Title: prf1 – Peptide chain release factor subunit 1, Methanococcus maripaludis [P61731]

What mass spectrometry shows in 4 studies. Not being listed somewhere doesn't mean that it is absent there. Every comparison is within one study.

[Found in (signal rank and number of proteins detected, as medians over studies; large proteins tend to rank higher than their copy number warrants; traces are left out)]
  cultured cells: #440 of 710 (4 studies, 71 to 450)
  cultured cells (Methanococcus maripaludis with Desulfovibrio vulgaris): #1400 of 3000 (1 study)

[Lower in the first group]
  HR2 coculture sample 1000 vs ancestral coculture — syntrophic coculture of Methanococcus maripaludis and Desulfovibrio vulgaris — 1.7× (n=5)